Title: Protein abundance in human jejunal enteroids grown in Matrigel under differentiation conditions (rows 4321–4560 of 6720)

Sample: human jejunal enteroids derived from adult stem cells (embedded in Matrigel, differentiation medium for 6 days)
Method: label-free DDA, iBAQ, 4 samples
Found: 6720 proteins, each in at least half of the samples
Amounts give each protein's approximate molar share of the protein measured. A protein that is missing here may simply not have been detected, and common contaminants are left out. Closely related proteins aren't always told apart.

4321. TAMM41 Phosphatidate cytidylyltransferase, mitochondrial: 6.5 ppm
4322. PTK2 Focal adhesion kinase 1: 6.5 ppm
4323. LIPA Lysosomal acid lipase/cholesteryl ester hydrolase: 6.5 ppm
4324. HLA-DQB1 HLA class II histocompatibility antigen, DQ beta 1 chain: 6.4 ppm, detected in 3 of 4
4325. JUNB Transcription factor JunB: 6.4 ppm
4326. BOLA3 BolA-like protein 3: 6.4 ppm
4327. EXOC3 Exocyst complex component 3: 6.4 ppm
4328. HDAC2 Histone deacetylase 2: 6.4 ppm
4329. USP8 Ubiquitin carboxyl-terminal hydrolase 8: 6.4 ppm
4330. NUBPL Iron-sulfur cluster transfer protein NUBPL: 6.4 ppm
4331. Isca1 Iron-sulfur cluster assembly 1 homolog, mitochondrial: 6.4 ppm
4332. AGAP1 Arf-GAP with GTPase, ANK repeat and PH domain-containing protein 1: 6.4 ppm
4333. RBM27 RNA-binding protein 27: 6.4 ppm
4334. TAF5 Transcription initiation factor TFIID subunit 5: 6.4 ppm
4335. DDX54 ATP-dependent RNA helicase DDX54: 6.4 ppm
4336. MRPL32 Large ribosomal subunit protein bL32m: 6.4 ppm
4337. WASHC2A WASH complex subunit 2A: 6.4 ppm
4338. MRPL2 Large ribosomal subunit protein uL2m: 6.4 ppm
4339. TMEM135 Transmembrane protein 135: 6.4 ppm
4340. EVPL Envoplakin: 6.4 ppm
4341. SURF6 Surfeit locus protein 6: 6.3 ppm
4342. SLC25A46 Mitochondrial outer membrane protein SLC25A46: 6.3 ppm
4343. METTL13 eEF1A lysine and N-terminal methyltransferase: 6.3 ppm
4344. PRPF3 U4/U6 small nuclear ribonucleoprotein Prp3: 6.3 ppm
4345. DHX29 ATP-dependent RNA helicase DHX29: 6.3 ppm
4346. CALD1 Caldesmon: 6.3 ppm
4347. ASCL2 Achaete-scute homolog 2: 6.3 ppm
4348. FUT4 Alpha-(1,3)-fucosyltransferase 4: 6.3 ppm, detected in 3 of 4
4349. EEF1A2 Elongation factor 1-alpha 2: 6.3 ppm
4350. PYGO2 Pygopus homolog 2: 6.3 ppm, detected in 3 of 4
4351. MIA2 Melanoma inhibitory activity protein 2: 6.3 ppm
4352. ORC3 Origin recognition complex subunit 3: 6.3 ppm
4353. KHDRBS3 KH domain-containing, RNA-binding, signal transduction-associated protein 3: 6.3 ppm
4354. ABI2 Abl interactor 2: 6.3 ppm
4355. RMND1 Required for meiotic nuclear division protein 1 homolog: 6.3 ppm
4356. PHIP PH-interacting protein: 6.3 ppm
4357. ZNF384 Zinc finger protein 384: 6.3 ppm
4358. SDCBP2 Syntenin-2: 6.3 ppm
4359. WNK1 Serine/threonine-protein kinase WNK1: 6.3 ppm
4360. Nfyb Nuclear transcription factor Y subunit beta: 6.3 ppm
4361. Ints14 Integrator complex subunit 14: 6.3 ppm
4362. HTRA1 Serine protease HTRA1: 6.3 ppm
4363. CDK4 Cyclin-dependent kinase 4: 6.3 ppm
4364. DOCK6 Dedicator of cytokinesis protein 6: 6.3 ppm
4365. MTPAP Poly(A) RNA polymerase, mitochondrial: 6.3 ppm
4366. SCYL2 SCY1-like protein 2: 6.3 ppm
4367. Nog Noggin: 6.3 ppm, detected in 3 of 4
4368. Wdr26 WD repeat-containing protein 26: 6.3 ppm
4369. NDC1 Nucleoporin NDC1: 6.3 ppm
4370. ZBTB7A Zinc finger and BTB domain-containing protein 7A: 6.3 ppm
4371. ABCD1 ATP-binding cassette sub-family D member 1: 6.2 ppm
4372. RAB22A Ras-related protein Rab-22A: 6.2 ppm
4373. IWS1 Protein IWS1 homolog: 6.2 ppm
4374. DMAC2 Distal membrane-arm assembly complex protein 2: 6.2 ppm
4375. GATB Glutamyl-tRNA(Gln) amidotransferase subunit B, mitochondrial: 6.2 ppm
4376. TBC1D23 TBC1 domain family member 23: 6.2 ppm
4377. CAAP1 Caspase activity and apoptosis inhibitor 1: 6.2 ppm
4378. VTI1B Vesicle transport through interaction with t-SNAREs homolog 1B: 6.2 ppm
4379. ACOX2 Peroxisomal acyl-coenzyme A oxidase 2: 6.2 ppm
4380. SMYD3 Histone-lysine N-methyltransferase SMYD3: 6.2 ppm
4381. IPO11 Importin-11: 6.2 ppm
4382. SPC25 Kinetochore protein Spc25: 6.2 ppm
4383. AFG2A ATPase family gene 2 protein homolog A: 6.2 ppm
4384. WASHC3 WASH complex subunit 3: 6.2 ppm
4385. ATP6V0D2 V-type proton ATPase subunit d 2: 6.2 ppm
4386. ZC3HAV1L Zinc finger CCCH-type antiviral protein 1-like: 6.1 ppm
4387. FOCAD Focadhesin: 6.1 ppm
4388. HMCES Abasic site processing protein HMCES: 6.1 ppm
4389. RAB11FIP1 Rab11 family-interacting protein 1: 6.1 ppm
4390. CASP7 Caspase-7: 6.1 ppm
4391. MGAT1 Alpha-1,3-mannosyl-glycoprotein 2-beta-N-acetylglucosaminyltransferase: 6.1 ppm
4392. GRAMD4 GRAM domain-containing protein 4: 6.1 ppm
4393. DNAJC1 DnaJ homolog subfamily C member 1: 6.1 ppm
4394. AURKAIP1 Small ribosomal subunit protein mS38: 6.1 ppm, detected in 3 of 4
4395. NMD3 60S ribosomal export protein NMD3: 6.1 ppm
4396. CHCHD6 MICOS complex subunit MIC25: 6.1 ppm
4397. MINK1 Misshapen-like kinase 1: 6.1 ppm
4398. INTS9 Integrator complex subunit 9: 6.1 ppm
4399. Ube2b Ubiquitin-conjugating enzyme E2 B: 6.1 ppm
4400. RAD9A Cell cycle checkpoint control protein RAD9A: 6.1 ppm, detected in 3 of 4
4401. NT5DC3 5'-nucleotidase domain-containing protein 3: 6.1 ppm
4402. SRA1 Steroid receptor RNA activator 1: 6.1 ppm
4403. UNC93A Protein unc-93 homolog A: 6.1 ppm
4404. Clp1 Polyribonucleotide 5'-hydroxyl-kinase Clp1: 6 ppm
4405. RAB12 Ras-related protein Rab-12: 6 ppm
4406. CNOT3 CCR4-NOT transcription complex subunit 3: 6 ppm
4407. PRP4K Serine/threonine-protein kinase PRP4 homolog: 6 ppm
4408. RIPK3 Receptor-interacting serine/threonine-protein kinase 3: 6 ppm
4409. SRD5A3 Polyprenal reductase: 6 ppm
4410. CAV2 Caveolin-2: 6 ppm
4411. GIMAP4 GTPase IMAP family member 4: 6 ppm, detected in 2 of 4
4412. TMEM69 Transmembrane protein 69: 6 ppm
4413. VPS16 Vacuolar protein sorting-associated protein 16 homolog: 6 ppm
4414. TMEM120A Transmembrane protein 120A: 6 ppm
4415. PRORP Mitochondrial ribonuclease P catalytic subunit: 6 ppm
4416. JUN Transcription factor Jun: 6 ppm
4417. PRRG1 Transmembrane gamma-carboxyglutamic acid protein 1: 6 ppm
4418. GATAD2B Transcriptional repressor p66-beta: 6 ppm
4419. DCAF1 DDB1- and CUL4-associated factor 1: 6 ppm
4420. ARFRP1 ADP-ribosylation factor-related protein 1: 6 ppm
4421. EXT2 Exostosin-2: 5.9 ppm
4422. CHD1L Chromodomain-helicase-DNA-binding protein 1-like: 5.9 ppm
4423. OCRL Inositol polyphosphate 5-phosphatase OCRL: 5.9 ppm
4424. JMJD8 JmjC domain-containing protein 8: 5.9 ppm
4425. ARL15 ADP-ribosylation factor-like protein 15: 5.9 ppm
4426. SCRN3 Secernin-3: 5.9 ppm
4427. Bnip3l BCL2/adenovirus E1B 19 kDa protein-interacting protein 3-like: 5.9 ppm
4428. TMEM181 Transmembrane protein 181: 5.9 ppm
4429. DHX38 Pre-mRNA-splicing factor ATP-dependent RNA helicase PRP16: 5.9 ppm
4430. Nab2 NGFI-A-binding protein 2: 5.9 ppm
4431. RALGAPA2 Ral GTPase-activating protein subunit alpha-2: 5.9 ppm
4432. STXBP1 Syntaxin-binding protein 1: 5.9 ppm
4433. CDC23 Cell division cycle protein 23 homolog: 5.9 ppm
4434. NMNAT3 Nicotinamide/nicotinic acid mononucleotide adenylyltransferase 3: 5.9 ppm
4435. AQR RNA helicase aquarius: 5.9 ppm
4436. CCZ1B/CCZ1 Vacuolar fusion protein CCZ1 homolog B: 5.9 ppm
4437. BCL7C B-cell CLL/lymphoma 7 protein family member C: 5.9 ppm, detected in 2 of 4
4438. RBMS2 RNA-binding motif, single-stranded-interacting protein 2: 5.9 ppm
4439. STK16 Serine/threonine-protein kinase 16: 5.9 ppm
4440. HOOK1 Protein Hook homolog 1: 5.9 ppm
4441. LRRFIP2 Leucine-rich repeat flightless-interacting protein 2: 5.8 ppm
4442. SMCHD1 Structural maintenance of chromosomes flexible hinge domain-containing protein 1: 5.8 ppm
4443. SULT2B1 Sulfotransferase 2B1: 5.8 ppm
4444. AKTIP AKT-interacting protein: 5.8 ppm
4445. WDR44 WD repeat-containing protein 44: 5.8 ppm
4446. TRPT1 tRNA 2'-phosphotransferase 1: 5.8 ppm
4447. RNF40 E3 ubiquitin-protein ligase BRE1B: 5.8 ppm
4448. NEDD1 Protein NEDD1: 5.8 ppm
4449. LAMB2 Laminin subunit beta-2: 5.8 ppm
4450. NDUFB5 NADH dehydrogenase [ubiquinone] 1 beta subcomplex subunit 5, mitochondrial: 5.8 ppm
4451. DHRS13 Dehydrogenase/reductase SDR family member 13: 5.8 ppm
4452. PCTP Phosphatidylcholine transfer protein: 5.8 ppm, detected in 3 of 4
4453. XPC DNA repair protein complementing XP-C cells: 5.8 ppm
4454. CFAP298 Cilia- and flagella-associated protein 298: 5.8 ppm
4455. ERI3 ERI1 exoribonuclease 3: 5.8 ppm
4456. SHROOM1 Protein Shroom1: 5.8 ppm
4457. DAGLB Diacylglycerol lipase-beta: 5.8 ppm
4458. FOXK1 Forkhead box protein K1: 5.8 ppm
4459. MAPRE3 Microtubule-associated protein RP/EB family member 3: 5.8 ppm
4460. UBP1 Upstream-binding protein 1: 5.7 ppm
4461. ELP2 Elongator complex protein 2: 5.7 ppm
4462. YTHDF1 YTH domain-containing family protein 1: 5.7 ppm
4463. ZWINT Outer kinetochore KNL1 complex subunit ZWINT: 5.7 ppm, detected in 3 of 4
4464. PRUNE1 Exopolyphosphatase PRUNE1: 5.7 ppm
4465. LMF1 Lipase maturation factor 1: 5.7 ppm
4466. SEC22A Vesicle-trafficking protein SEC22a: 5.7 ppm
4467. MYO5C Unconventional myosin-Vc: 5.7 ppm
4468. LMTK2 Serine/threonine-protein kinase LMTK2: 5.7 ppm
4469. RABEPK Rab9 effector protein with kelch motifs: 5.7 ppm
4470. RCC1L RCC1-like G exchanging factor-like protein: 5.7 ppm
4471. PBK Lymphokine-activated killer T-cell-originated protein kinase: 5.7 ppm
4472. ANAPC7 Anaphase-promoting complex subunit 7: 5.7 ppm
4473. BIRC6 Dual E2 ubiquitin-conjugating enzyme/E3 ubiquitin-protein ligase BIRC6: 5.7 ppm
4474. XIAP E3 ubiquitin-protein ligase XIAP: 5.7 ppm
4475. COQ3 Ubiquinone biosynthesis O-methyltransferase, mitochondrial: 5.7 ppm
4476. PCID2 PCI domain-containing protein 2: 5.7 ppm
4477. FAM83B Protein FAM83B: 5.6 ppm
4478. MRS2 Magnesium transporter MRS2 homolog, mitochondrial: 5.6 ppm
4479. GMEB2 Glucocorticoid modulatory element-binding protein 2: 5.6 ppm, detected in 3 of 4
4480. ODR4 Protein odr-4 homolog: 5.6 ppm
4481. ARHGEF7 Rho guanine nucleotide exchange factor 7: 5.6 ppm
4482. CNOT10 CCR4-NOT transcription complex subunit 10: 5.6 ppm
4483. MAPKAPK3 MAP kinase-activated protein kinase 3: 5.6 ppm
4484. SESN2 Sestrin-2: 5.6 ppm
4485. SMTN Smoothelin: 5.6 ppm
4486. EDC3 Enhancer of mRNA-decapping protein 3: 5.6 ppm
4487. SLC66A3 Solute carrier family 66 member 3: 5.6 ppm
4488. CLMN Calmin: 5.6 ppm
4489. SLC12A4 Solute carrier family 12 member 4: 5.6 ppm
4490. LDLRAP1 Low density lipoprotein receptor adapter protein 1: 5.6 ppm
4491. HEXIM1 Protein HEXIM1: 5.6 ppm
4492. BSDC1 BSD domain-containing protein 1: 5.6 ppm
4493. MANSC1 MANSC domain-containing protein 1: 5.6 ppm, detected in 3 of 4
4494. ERGIC3 Endoplasmic reticulum-Golgi intermediate compartment protein 3: 5.6 ppm
4495. ANAPC10 Anaphase-promoting complex subunit 10: 5.6 ppm, detected in 3 of 4
4496. GOLPH3L Golgi phosphoprotein 3-like: 5.6 ppm
4497. TMC5 Transmembrane channel-like protein 5: 5.6 ppm
4498. FUNDC2 FUN14 domain-containing protein 2: 5.6 ppm
4499. PRRC2C Protein PRRC2C: 5.6 ppm
4500. TMEM51 Transmembrane protein 51: 5.6 ppm
4501. TMCO4 Transmembrane and coiled-coil domain-containing protein 4: 5.6 ppm, detected in 3 of 4
4502. SGSH N-sulphoglucosamine sulphohydrolase: 5.6 ppm, detected in 3 of 4
4503. CWC22 Pre-mRNA-splicing factor CWC22 homolog: 5.6 ppm
4504. RAB2B Ras-related protein Rab-2B: 5.6 ppm
4505. BMP4 Bone morphogenetic protein 4: 5.6 ppm, detected in 3 of 4
4506. Srek1 Splicing regulatory glutamine/lysine-rich protein 1: 5.6 ppm, detected in 3 of 4
4507. POLB DNA polymerase beta: 5.6 ppm
4508. SPNS2 Sphingosine-1-phosphate transporter SPNS2: 5.6 ppm
4509. CDKN1B Cyclin-dependent kinase inhibitor 1B: 5.5 ppm
4510. NLE1 Notchless protein homolog 1: 5.5 ppm
4511. PPAN Suppressor of SWI4 1 homolog: 5.5 ppm
4512. PTPRF Receptor-type tyrosine-protein phosphatase F: 5.5 ppm
4513. MED25 Mediator of RNA polymerase II transcription subunit 25: 5.5 ppm
4514. HTATSF1 17S U2 SnRNP complex component HTATSF1: 5.5 ppm
4515. TNFAIP8 Tumor necrosis factor alpha-induced protein 8: 5.5 ppm
4516. PALM3 Paralemmin-3: 5.5 ppm
4517. ENTPD7 Ectonucleoside triphosphate diphosphohydrolase 7: 5.5 ppm, detected in 3 of 4
4518. SLC6A6 Sodium- and chloride-dependent taurine transporter: 5.5 ppm
4519. TRIM26 Tripartite motif-containing protein 26: 5.5 ppm
4520. MCEE Methylmalonyl-CoA epimerase, mitochondrial: 5.5 ppm
4521. TLCD3A TLC domain-containing protein 3A: 5.5 ppm
4522. USP47 Ubiquitin carboxyl-terminal hydrolase 47: 5.5 ppm
4523. EPB41L3 Band 4.1-like protein 3: 5.5 ppm
4524. NFATC2IP NFATC2-interacting protein: 5.5 ppm
4525. L1CAM Neural cell adhesion molecule L1: 5.5 ppm
4526. TARBP1 tRNA (guanosine(18)-2'-O)-methyltransferase TARBP1: 5.5 ppm
4527. Q6ZSR9 Uncharacterized protein FLJ45252: 5.5 ppm
4528. ANKRD10 Ankyrin repeat domain-containing protein 10: 5.4 ppm, detected in 2 of 4
4529. UBR1 E3 ubiquitin-protein ligase UBR1: 5.4 ppm
4530. NAA35 N-alpha-acetyltransferase 35, NatC auxiliary subunit: 5.4 ppm
4531. GOSR2 Golgi SNAP receptor complex member 2: 5.4 ppm
4532. SDF2 Stromal cell-derived factor 2: 5.4 ppm
4533. ITPR2 Inositol 1,4,5-trisphosphate-gated calcium channel ITPR2: 5.4 ppm
4534. XYLB Xylulose kinase: 5.4 ppm
4535. TNK1 Non-receptor tyrosine-protein kinase TNK1: 5.4 ppm
4536. MED4 Mediator of RNA polymerase II transcription subunit 4: 5.4 ppm
4537. ZKSCAN1 Zinc finger protein with KRAB and SCAN domains 1: 5.4 ppm
4538. EFNB2 Ephrin-B2: 5.4 ppm
4539. MTHFSD Methenyltetrahydrofolate synthase domain-containing protein: 5.4 ppm
4540. GLB1L2 Beta-galactosidase-1-like protein 2: 5.4 ppm
4541. MOB2 MOB kinase activator 2: 5.4 ppm
4542. TXLNG Gamma-taxilin: 5.4 ppm
4543. SPIN1/SPIN3 Spindlin-1: 5.4 ppm
4544. TPK1 Thiamine pyrophosphokinase 1: 5.4 ppm, detected in 3 of 4
4545. BAIAP2L2 BAR/IMD domain-containing adapter protein 2-like 2: 5.4 ppm
4546. CUX1 Protein CASP: 5.4 ppm
4547. PSME4 Proteasome activator complex subunit 4: 5.4 ppm
4548. CDK18 Cyclin-dependent kinase 18: 5.4 ppm
4549. CCDC134 Coiled-coil domain-containing protein 134: 5.4 ppm
4550. RNF213 E3 ubiquitin-protein ligase RNF213: 5.4 ppm
4551. LEO1 RNA polymerase-associated protein LEO1: 5.4 ppm
4552. PIK3R1 Phosphatidylinositol 3-kinase regulatory subunit alpha: 5.4 ppm
4553. RBCK1 RanBP-type and C3HC4-type zinc finger-containing protein 1: 5.4 ppm
4554. PLEKHJ1 Pleckstrin homology domain-containing family J member 1: 5.4 ppm, detected in 3 of 4
4555. TMEM59 Transmembrane protein 59: 5.4 ppm
4556. MRPL58 Large ribosomal subunit protein mL62: 5.3 ppm
4557. Txnl4a Thioredoxin-like protein 4A: 5.3 ppm
4558. PPWD1 Peptidylprolyl isomerase domain and WD repeat-containing protein 1: 5.3 ppm
4559. PLEKHB1 Pleckstrin homology domain-containing family B member 1: 5.3 ppm, detected in 2 of 4
4560. ARHGAP27 Rho GTPase-activating protein 27: 5.3 ppm